## ST8SIA6 (Alpha-2,8-sialyltransferase 8F), Homo sapiens

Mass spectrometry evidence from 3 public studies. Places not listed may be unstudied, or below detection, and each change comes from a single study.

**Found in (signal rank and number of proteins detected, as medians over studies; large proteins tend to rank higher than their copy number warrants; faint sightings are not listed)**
- BT-20 cells: rank 5600 of 8100 (1 study)

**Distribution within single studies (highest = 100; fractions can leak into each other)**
- HCC1569 cells 100, LCC2 cells 95, MCF7 cells 79, HCC1954 cells 37, down to HCC1937 cells 30
- MCF7 cells 100, HCC1419 cells 48, T47D cells 42, HCC1143 cells 41, down to SUM149PT cells 21
- SUM185PE cells 100, MDA-MB-453 cells 17, BT-549 cells 15, HCC1937 cells 15, down to HCC1599 cells 13